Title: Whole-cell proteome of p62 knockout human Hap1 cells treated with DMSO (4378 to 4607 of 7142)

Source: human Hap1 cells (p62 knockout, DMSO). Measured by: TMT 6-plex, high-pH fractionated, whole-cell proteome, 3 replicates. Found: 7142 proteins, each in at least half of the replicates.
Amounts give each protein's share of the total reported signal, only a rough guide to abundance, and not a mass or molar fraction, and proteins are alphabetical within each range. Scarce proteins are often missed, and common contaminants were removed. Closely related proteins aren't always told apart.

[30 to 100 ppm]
  AARS2 Alanine--tRNA ligase, mitochondrial
  ABT1 Activator of basal transcription 1
  ACSS2 Acetyl-coenzyme A synthetase, cytoplasmic
  ADCY9 Adenylate cyclase type 9
  AKAP11 A-kinase anchor protein 11
  AKAP9 A-kinase anchor protein 9
  ANAPC10 Anaphase-promoting complex subunit 10
  ARHGEF18 Rho guanine nucleotide exchange factor 18
  ASAP1 Arf-GAP with SH3 domain, ANK repeat and PH domain-containing protein 1
  ASH1L Histone-lysine N-methyltransferase ASH1L
  ASMTL Probable bifunctional dTTP/UTP pyrophosphatase/methyltransferase protein
  ATP2B2 Plasma membrane calcium-transporting ATPase 2
  ATP6V0C V-type proton ATPase 16 kDa proteolipid subunit c
  ATP9B Probable phospholipid-transporting ATPase IIB
  B3GALT6 Beta-1,3-galactosyltransferase 6
  BACC1 BPTF-associated chromatin complex component 1
  BCL10 B-cell lymphoma/leukemia 10
  BCL7A B-cell CLL/lymphoma 7 protein family member A
  BCORL1 BCL-6 corepressor-like protein 1
  BCS1L Mitochondrial chaperone BCS1
  BIN3 Bridging integrator 3
  BUD23 18S rRNA (guanine-N(7))-methyltransferase
  C5orf24 UPF0461 protein C5orf24
  C7orf25 UPF0415 protein C7orf25
  CACTIN Splicing factor Cactin
  CASKIN2 Caskin-2
  CASP6 Caspase-6
  CAVIN1 Caveolae-associated protein 1
  CD70 CD70 antigen
  CDC34 Ubiquitin-conjugating enzyme E2 R1
  CDCA7L Cell division cycle-associated 7-like protein
  CDK7 Cyclin-dependent kinase 7
  CENPH Centromere protein H
  CEP78 Centrosomal protein of 78 kDa
  CHD1L Chromodomain-helicase-DNA-binding protein 1-like
  CHPF Chondroitin sulfate synthase 2
  CHST12 Carbohydrate sulfotransferase 12
  CLSTN1 Calsyntenin-1
  CMAS N-acylneuraminate cytidylyltransferase
  CNNM2 Metal transporter CNNM2
  COX6B1 Cytochrome c oxidase subunit 6B1
  CRIP2 Cysteine-rich protein 2
  CROCC Rootletin
  CXorf38 Uncharacterized protein CXorf38
  DAPK3 Death-associated protein kinase 3
  DHRS3 Short-chain dehydrogenase/reductase 3
  DHX40 Probable ATP-dependent RNA helicase DHX40
  DNAJC30 DnaJ homolog subfamily C member 30, mitochondrial
  DNMBP Dynamin-binding protein
  DPP8 Dipeptidyl peptidase 8
  DYNLT3 Dynein light chain Tctex-type 3
  ELOVL1 Very long chain fatty acid elongase 1
  ERCC4 DNA repair endonuclease XPF
  F8A1 40-kDa huntingtin-associated protein
  FAM234B Protein FAM234B
  FAM3A Protein FAM3A
  FAM91A1 Protein FAM91A1
  FARP2 FERM, ARHGEF and pleckstrin domain-containing protein 2
  FBN2 Fibrillin-2
  FKBP15 FK506-binding protein 15
  FKBP7 Peptidyl-prolyl cis-trans isomerase FKBP7
  FN3KRP Ketosamine-3-kinase
  FOXO1 Forkhead box protein O1
  FTSJ1 tRNA (cytidine(32)/guanosine(34)-2'-O)-methyltransferase
  FXN Frataxin, mitochondrial
  FXYD6 FXYD domain-containing ion transport regulator 6
  GABARAP Gamma-aminobutyric acid receptor-associated protein
  GABPB1 GA-binding protein subunit beta-1
  GALK2 N-acetylgalactosamine kinase
  GFM2 Ribosome-releasing factor 2, mitochondrial
  GINS1 DNA replication complex GINS protein PSF1
  GLCE D-glucuronyl C5-epimerase
  GMDS GDP-mannose 4,6 dehydratase
  GNPDA2 Glucosamine-6-phosphate deaminase 2
  GPR108 Protein GPR108
  GSTZ1 Maleylacetoacetate isomerase
  GUSB Beta-glucuronidase
  HABP4 Intracellular hyaluronan-binding protein 4
  HASPIN Serine/threonine-protein kinase haspin
  HDAC3 Histone deacetylase 3
  HERC5 E3 ISG15--protein ligase HERC5
  HPS6 BLOC-2 complex member HPS6
  IER3IP1 Immediate early response 3-interacting protein 1
  ILRUN Protein ILRUN
  IVD Isovaleryl-CoA dehydrogenase, mitochondrial
  KCT2 Keratinocyte-associated transmembrane protein 2
  KCTD10 BTB/POZ domain-containing adapter for CUL3-mediated RhoA degradation protein 3
  KDELR1 ER lumen protein-retaining receptor 1
  KDM5A Lysine-specific demethylase 5A
  KHDRBS3 KH domain-containing, RNA-binding, signal transduction-associated protein 3
  KIAA1217 Sickle tail protein homolog
  LGALS3 Galectin-3
  LIMCH1 LIM and calponin homology domains-containing protein 1
  LIMK2 LIM domain kinase 2
  LPCAT4 Lysophospholipid acyltransferase LPCAT4
  LRRC57 Leucine-rich repeat-containing protein 57
  LRRFIP2 Leucine-rich repeat flightless-interacting protein 2
  LY75 Lymphocyte antigen 75
  LYPLAL1 Lysophospholipase-like protein 1
  LYSMD3 LysM and putative peptidoglycan-binding domain-containing protein 3
  MAEA E3 ubiquitin-protein transferase MAEA
  MAP4K3 Mitogen-activated protein kinase kinase kinase kinase 3
  MAPK3 Mitogen-activated protein kinase 3
  MAU2 MAU2 chromatid cohesion factor homolog
  MBD2 Methyl-CpG-binding domain protein 2
  MBD4 Methyl-CpG-binding domain protein 4
  MED15 Mediator of RNA polymerase II transcription subunit 15
  MED16 Mediator of RNA polymerase II transcription subunit 16
  MED6 Mediator of RNA polymerase II transcription subunit 6
  MFGE8 Lactadherin
  MFSD11 UNC93-like protein MFSD11
  MICOS13 MICOS complex subunit MIC13
  MLLT11 Protein AF1q
  MMTAG2 Multiple myeloma tumor-associated protein 2
  MNAT1 CDK-activating kinase assembly factor MAT1
  MPDU1 Mannose-P-dolichol utilization defect 1 protein
  MPP2 MAGUK p55 subfamily member 2
  MPZL1 Myelin protein zero-like protein 1
  MRPL13 Large ribosomal subunit protein uL13m
  MRPS11 Small ribosomal subunit protein uS11m
  MRPS18A Large ribosomal subunit protein mL66
  MT-ND1 NADH-ubiquinone oxidoreductase chain 1
  MTG1 Mitochondrial ribosome-associated GTPase 1
  MVK Mevalonate kinase
  MYO18A Unconventional myosin-XVIIIa
  NAA20 N-alpha-acetyltransferase 20
  NAPRT Nicotinate phosphoribosyltransferase
  NCBP2AS2 Protein NCBP2AS2
  NCOA2 Nuclear receptor coactivator 2
  NCOR2 Nuclear receptor corepressor 2
  NDRG2 Protein NDRG2
  NDUFA6 NADH dehydrogenase [ubiquinone] 1 alpha subcomplex subunit 6
  NDUFA7 NADH dehydrogenase [ubiquinone] 1 alpha subcomplex subunit 7
  NDUFB4 NADH dehydrogenase [ubiquinone] 1 beta subcomplex subunit 4
  NDUFB8 NADH dehydrogenase [ubiquinone] 1 beta subcomplex subunit 8, mitochondrial
  NGLY1 Peptide-N(4)-(N-acetyl-beta-glucosaminyl)asparagine amidase
  NKIRAS2 NF-kappa-B inhibitor-interacting Ras-like protein 2
  NME3 Nucleoside diphosphate kinase 3
  NME7 Nucleoside diphosphate kinase homolog 7
  NOPCHAP1 NOP protein chaperone 1
  NR2C2 Nuclear receptor subfamily 2 group C member 2
  NTPCR Cancer-related nucleoside-triphosphatase
  NUBP2 Cytosolic Fe-S cluster assembly factor NUBP2
  NUDT4 Diphosphoinositol polyphosphate phosphohydrolase 2
  NUFIP1 FMR1-interacting protein NUFIP1
  PARG Poly(ADP-ribose) glycohydrolase
  PARP4 Protein mono-ADP-ribosyltransferase PARP4
  PAXX Protein PAXX
  PCBD1 Pterin-4-alpha-carbinolamine dehydratase
  PDLIM2 PDZ and LIM domain protein 2
  PDZD11 PDZ domain-containing protein 11
  PEA15 Astrocytic phosphoprotein PEA-15
  PHKA1 Phosphorylase b kinase regulatory subunit alpha, skeletal muscle isoform
  PHYH Phytanoyl-CoA dioxygenase, peroxisomal
  PIP4K2C Phosphatidylinositol 5-phosphate 4-kinase type-2 gamma
  PJA1 E3 ubiquitin-protein ligase Praja-1
  PKMYT1 Membrane-associated tyrosine- and threonine-specific cdc2-inhibitory kinase
  PLD3 5'-3' exonuclease PLD3
  POP4 Ribonuclease P protein subunit p29
  PPCS Phosphopantothenate--cysteine ligase
  PPM1E Protein phosphatase 1E
  PRMT9 Protein arginine N-methyltransferase 9
  PRNP Major prion protein
  PRRC1 Protein PRRC1
  PTGR3 Prostaglandin reductase 3
  PTPN12 Tyrosine-protein phosphatase non-receptor type 12
  PUS3 tRNA pseudouridine(38/39) synthase
  R3HCC1 R3H and coiled-coil domain-containing protein 1
  RAB31 Ras-related protein Rab-31
  RAB5B Ras-related protein Rab-5B
  RAD51AP1 RAD51-associated protein 1
  RALGAPA1 Ral GTPase-activating protein subunit alpha-1
  RB1CC1 RB1-inducible coiled-coil protein 1
  REXO2 Oligoribonuclease, mitochondrial
  RNF130 E3 ubiquitin-protein ligase RNF130
  RRM2B Ribonucleoside-diphosphate reductase subunit M2 B
  RTTN Rotatin
  SALL2 Sal-like protein 2
  SAP30 Histone deacetylase complex subunit SAP30
  SARS2 Serine--tRNA ligase, mitochondrial
  SENP8 Sentrin-specific protease 8
  SGCE Epsilon-sarcoglycan
  SH3GL3 Endophilin-A3
  SINHCAF SIN3-HDAC complex-associated factor
  SIRT2 NAD-dependent protein deacetylase sirtuin-2
  SLC23A2 Solute carrier family 23 member 2
  SLC26A6 Solute carrier family 26 member 6
  SLC7A11 Cystine/glutamate transporter
  SMAD3 Mothers against decapentaplegic homolog 3
  SMARCD2 SWI/SNF-related matrix-associated actin-dependent regulator of chromatin subfamily D member 2
  SPG21 Maspardin
  SPRYD7 SPRY domain-containing protein 7
  STIM2 Stromal interaction molecule 2
  STXBP3 Syntaxin-binding protein 3
  STXBP4 Syntaxin-binding protein 4
  SYVN1 E3 ubiquitin-protein ligase synoviolin
  TAF6L TAF6-like RNA polymerase II p300/CBP-associated factor-associated factor 65 kDa subunit 6L
  TAPT1 Transmembrane anterior posterior transformation protein 1 homolog
  TASOR2 Protein TASOR 2
  TBC1D20 TBC1 domain family member 20
  TBC1D23 TBC1 domain family member 23
  TCF12 Transcription factor 12
  TCTN3 Tectonic-3
  THAP4 Peroxynitrite isomerase THAP4
  TIMM17A Mitochondrial import inner membrane translocase subunit Tim17-A
  TMED3 Transmembrane emp24 domain-containing protein 3
  TMEM160 Transmembrane protein 160
  TMTC2 Protein O-mannosyl-transferase TMTC2
  TPD52 Tumor protein D52
  TPST1 Protein-tyrosine sulfotransferase 1
  TRAPPC4 Trafficking protein particle complex subunit 4
  TRIM2 Tripartite motif-containing protein 2
  TRIM4 E3 ubiquitin-protein ligase TRIM4
  TSC22D1 TSC22 domain family protein 1
  TTC33 Tetratricopeptide repeat protein 33
  UBN1 Ubinuclein-1
  UNC93B1 Protein unc-93 homolog B1
  UNK RING finger protein unkempt homolog
  USP46 Ubiquitin carboxyl-terminal hydrolase 46
  VANGL2 Vang-like protein 2
  VMA21 Vacuolar ATPase assembly integral membrane protein VMA21
  VPS50 Syndetin
  WRAP53 Telomerase Cajal body protein 1
  YTHDF3 YTH domain-containing family protein 3
  ZBTB33 Transcriptional regulator Kaiso
  ZEB2 Zinc finger E-box-binding homeobox 2
  ZMYM1 Zinc finger MYM-type protein 1
  ZNF217 Zinc finger protein 217
  ZNF22 Zinc finger protein 22
  ZNF787 Zinc finger protein 787